Title: Small polar metabolites and lipids in serum of germ-free C57BL/6J mice (HILIC, positive ion mode)

Germ-free male C57BL/6J mice, which carry no gut microbes, were gavaged with sterile culture medium as controls for colonization with the gut bacterium Eggerthella lenta. Serum was taken two weeks later and profiled by untargeted hydrophilic-interaction LC-MS in positive ion mode. Without a microbiota, these animals lack the bacterial metabolites that normally reach the blood from the gut.

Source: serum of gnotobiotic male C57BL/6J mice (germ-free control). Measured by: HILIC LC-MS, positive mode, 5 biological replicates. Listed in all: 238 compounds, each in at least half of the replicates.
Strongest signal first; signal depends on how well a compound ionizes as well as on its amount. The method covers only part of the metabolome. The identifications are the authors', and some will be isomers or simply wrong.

1. Betaine
2. Choline
3. CAR 2:0
4. Creatine
5. LPA 16:0
6. LPC 18:2
7. Glycerophosphocholine
8. LPC 18:0
9. Creatinine
10. Carnitine
11. Urea
12. Arginine
13. CAR 4:0
14. PC 16:0/18:2
15. 4-Aminobenzoic acid
16. CAR 3:0
17. LPC 18:1
18. Lysine
19. Hypoxanthine
20. LPC 22:6
21. LPC 20:4
22. N-Methylvaline
23. Glutamine
24. Nicotinamide
25. PC 18:1_18:1
26. Ergothioneine
27. PC 16:0_22:6
28. N6,N6,N6-Trimethyllysine
29. 3-Dehydroxycarnitine
30. Hemin
31. Isoleucine
32. Citrulline
33. PC 18:2_18:2
34. 4-Guanidinobutanoic acid
35. Alanine
36. Histidine
37. Glutamic acid
38. Methionine
39. Dimethylarginine
40. PC 18:0_20:4
41. Proline
42. LPC 16:1
43. Threonine
44. SM 18:1;O2/16:0
45. LPE 18:2
46. Phenylalanine
47. LPC 20:5
48. Ornithine
49. CAR 4:0;Me
50. CAR 6:0
51. N6,N6-Dimethyllysine
52. Valine
53. Ectoine
54. Taurine
55. 1-Methylnicotinamide
56. N-Acetylornithine
57. LPC 20:0
58. Phosphocholine
59. LPC 17:0
60. Tryptophan
61. CAR 4:0;3OH
62. LPC O-16:0
63. N-Methylhistidine
64. 1-Methylhistamine
65. Pantothenic acid
66. N6-Methyllysine
67. Histamine
68. 3-Methylhistidine
69. PC 16:0_20:5
70. N-Acetylhistidine
71. LPC 19:0
72. CAR 16:0
73. PC 18:0_14:0
74. LPC 20:1
75. LPC 14:0
76. Serine
77. N6-(1-Iminoethyl)-lysine
78. LPC 18:3
79. Pro-hydroxyPro
80. Urocanic acid
81. Aminoadipic acid
82. 5-HETE lactone
83. Guanidoacetic acid
84. LPE 16:0
85. Serotonin
86. LPE 18:0
87. CAR 18:1
88. Asparagine
89. LPE 18:1
90. N2-Acetyllysine
91. LPC 15:0
92. 2-Aminobutyric acid or 3-Aminobutyric acid or 2-Aminoisobutyric acid or 3-Aminoisobutyric acid
93. CAR 18:2
94. N6-Acetyllysine
95. Anserine
96. N-Acetyltryptophan
97. Methionine sulfoxide
98. Methylguanidine
99. CAR 4:0;OH
100. N8-Acetylspermidine
101. Ureidopropionic acid
102. Ethanolamine
103. 1-Methyladenosine
104. Prolylglycine
105. CAR 14:0
106. Adenosine
107. Carnosine
108. LPC P-16:0 or LPC O-16:1
109. Mannosamine
110. Homocitrulline
111. PC 20:4_20:4
112. 2-(Diethylamino)ethanol
113. Cysteine-glutathione disulfide
114. PC O-16:0_22:6
115. S1P
116. LPC 22:0
117. Spermidine
118. N-Methylproline
119. Pelargonidin
120. PC O-16:0_20:4
121. PC O-18:1/20:4
122. CAR DC3:0
123. 5,8,11-Eicosatriynoic acid
124. PC 18:1_14:0
125. Thiamine
126. 5-Methylcytosine
127. Tyrosine
128. LPC 24:0
129. Glutathione
130. 5'-Methylthioadenosine
131. Cytosine
132. PC O-16:0_20:5
133. gamma-Glutamylglutamine
134. PC 16:1_16:1
135. Kynurenic acid
136. Sphinganine 1-phosphate
137. cis-4-Hydroxyproline
138. PC O-18:1_22:6
139. Sarcosine
140. LPC 24:1
141. SM 18:1;O2/18:0
142. Pipecolic acid
143. Cysteine-S-sulfate
144. Deoxycytidine
145. Xanthine
146. Inosine
147. CAR 20:4
148. LPC 16:2
149. Ribothymidine
150. LPC 22:1
151. SM 18:1;O2/18:1
152. Nicotinamide riboside
153. AMP
154. gamma-Glu-epsilon-Lys
155. CAR 12:0
156. 15-HpETE
157. Asp-Lys
158. SM 18:1;O2/22:0
159. Indole-3-carboxaldehyde
160. Glu-Arg
161. Aspartic acid
162. Argininosuccinic acid
163. PC 16:0_14:0
164. CAR 10:0
165. Normetanephrine
166. Thymine
167. Leucine methyl ester
168. 1-Methylguanosine
169. PC O-16:0_20:3
170. Metanephrine
171. 4-Hydroxyquinoline
172. 2-Aminooctanoic acid
173. Imidazoleacetic acid
174. Nicotinamide N-oxide
175. CAR 8:0
176. CAR 16:0;OH
177. Betaine aldehyde
178. PC 16:0_9:0;COOH
179. Glu-Thr
180. Sucrose
181. N5-(1-Iminoethyl)ornithine
182. N-Acetylglutamine
183. Guanidinosuccinic acid
184. N-Methylisoleucine
185. Sphinganine
186. Acetylcholine
187. Cystine
188. Asp-His
189. Asp-Arg
190. LPC P-18:0 or LPC O-18:1
191. N-Acetylcarnosine
192. Hexanoylglycine
193. Ophthalmic acid
194. PE 16:0_20:4
195. Cer 18:1;O2/18:0
196. Uracil
197. Xanthosine
198. Homoarginine
199. Putrescine
200. Guanine
201. gamma-Glutamyltyrosine
202. PC 18:3_18:3
203. Epigallocatechin
204. Cytidine
205. Xanthurenic acid
206. Arginine methyl ester
207. N-Acetylleucine
208. Taurocholic acid
209. N-Acetylphenylalanine
210. 5-Hydroxylysine
211. 5-Methylcytidine
212. S-Adenosylhomocysteine
213. Kynurenine
214. PC(16:0/5:0(CHO))
215. Pyridoxamine
216. 3-Methylcytidine
217. N-Acetylmethionine
218. Uridine
219. Riboflavin
220. Nicotinic acid
221. Glycyl-Valine
222. GMP — detected in 4 of 5
223. Cystathionine
224. N6-Methyladenosine
225. alpha-Ionone
226. N-Acetylserotonin
227. 3-Methylcrotonylglycine
228. Glucose 6-phosphate
229. 7,8-Dihydrobiopterin
230. Phenylacetylglycine
231. Biliverdin
232. 4-Pyridoxic acid
233. Indole-3-acetamide
234. Thiazolidine-4-carboxylic acid
235. UMP — detected in 4 of 5
236. Thr-Glu
237. S-Adenosylmethionine
238. 5-Hydroxyindole

Choline-related compounds lead the list: betaine, choline, glycerophosphocholine and many lysophosphatidylcholines, together with acetylcarnitine, creatine and creatinine. Hemin is among the more intense signals, which may reflect some red-cell lysis during serum preparation. Dietary plant compounds such as pelargonidin and epigallocatechin are probably derived from the chow.